# ENTH domain-containing protein (VIT_04s0008g00640) in Vitis vinifera

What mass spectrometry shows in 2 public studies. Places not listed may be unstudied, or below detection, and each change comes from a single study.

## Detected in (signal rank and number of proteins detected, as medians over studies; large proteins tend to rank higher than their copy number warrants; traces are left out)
- leaf petiole (Vitis vinifera with Grapevine red blotch virus); rank 920 of 4000 (1 study)
- leaf petiole; rank 1100 of 3900 (1 study)

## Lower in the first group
- berry mesocarp of Niagara Rosada grapevine | post-veraison vs pre-veraison | 2.6-fold (n=3)
- berry mesocarp of Niagara Rosada grapevine | post-veraison vs veraison | 1.7-fold (n=3)